**5565441 – Protein disulfide-isomerase, Aedes aegypti**

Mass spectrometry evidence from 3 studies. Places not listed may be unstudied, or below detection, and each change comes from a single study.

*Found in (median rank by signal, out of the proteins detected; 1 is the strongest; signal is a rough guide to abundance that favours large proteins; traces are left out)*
• testis (Aedes aegypti with Wolbachia pipientis) — no. 28 of 2400 (1 study)
• larva — no. 24 of 860 (1 study)
• embryo (Aedes aegypti with Wolbachia pipientis) — no. 42 of 1000 (1 study)
• Aag-2 cells — no. 76 of 1400 (1 study)
• Aag-2 cells (Aedes aegypti with Chikungunya virus) — no. 80 of 1300 (1 study)
• adult female — no. 69 of 450 (1 study)